## Vibrio cholerae rplT (Large ribosomal subunit protein bL20)

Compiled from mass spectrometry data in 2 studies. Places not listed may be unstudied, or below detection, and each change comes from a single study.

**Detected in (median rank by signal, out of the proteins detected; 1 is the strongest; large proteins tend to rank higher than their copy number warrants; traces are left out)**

* cultured cells: no. 65 of 2200 (1 study)

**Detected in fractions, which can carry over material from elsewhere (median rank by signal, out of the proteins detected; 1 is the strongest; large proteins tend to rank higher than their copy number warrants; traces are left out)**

* cultured cells, membranes: no. 350 of 1700 (1 study)

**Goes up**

* Vibrio cholerae cells | luxO and hapR double knockout vs luxO knockout | 1.7x (n=4)

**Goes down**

* Vibrio cholerae cells | rpoN knockout vs wild type | 1.7x (n=4)
* Vibrio cholerae cells | luxO knockout vs wild type | 1.8x (n=4)